## Histone H2B (TGGT1_209910) in Toxoplasma gondii

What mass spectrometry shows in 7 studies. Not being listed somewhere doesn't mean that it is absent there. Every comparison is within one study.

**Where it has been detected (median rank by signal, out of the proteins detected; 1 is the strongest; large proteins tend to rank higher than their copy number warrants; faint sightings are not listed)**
  tachyzoites; rank 220 of 4400 (3 studies, 160 to 500)
  cultured cells; rank 270 of 2600 (1 study)

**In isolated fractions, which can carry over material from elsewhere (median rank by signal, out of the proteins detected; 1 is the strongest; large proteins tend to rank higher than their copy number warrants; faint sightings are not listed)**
  tachyzoites, cytoskeleton; rank 74 of 980 (1 study)
  tachyzoites, secreted proteins; rank 120 of 610 (1 study)

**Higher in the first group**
  Toxoplasma gondii infection vs uninfected [cultured human cells]: quantified only in infected (n=6)